== Plasmodium falciparum PF3D7_0518600 – WD repeat-containing protein 26, putative ==

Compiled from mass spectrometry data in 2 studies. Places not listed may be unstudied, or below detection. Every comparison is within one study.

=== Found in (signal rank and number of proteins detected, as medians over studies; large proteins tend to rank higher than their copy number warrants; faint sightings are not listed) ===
cultured cells — no. 980 of 4200 (1 study)
stage V gametocytes — no. 1400 of 2300 (1 study)
gametocytes — no. 2000 of 4300 (1 study)

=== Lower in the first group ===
Plasmodium falciparum parasites in cultured human red blood cells, whole cell lysate | GID1 knockout vs wild type | 3.9× (n=5)
Plasmodium falciparum gametocytes in cultured human red blood cells | GD1 knockout vs wild type, day 5 | 1.6× (n=5)